## Rab effector Noc2 (Rph3al), Mus musculus [Q768S4]

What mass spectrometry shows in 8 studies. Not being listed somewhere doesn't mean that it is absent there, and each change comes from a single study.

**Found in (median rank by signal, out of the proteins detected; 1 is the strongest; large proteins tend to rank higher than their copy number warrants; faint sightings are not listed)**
* pancreatic islets  #760 of 5900 (5 studies, 430 to 2400)
* saliva  #500 of 2200 (1 study)
* MIN6 cells  #2400 of 8300 (1 study)
* pancreas  #5400 of 7900 (1 study)

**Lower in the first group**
* pancreatic islets of female mice | beta-cell Vps41 knockout vs floxed control | 1.6-fold (n=3)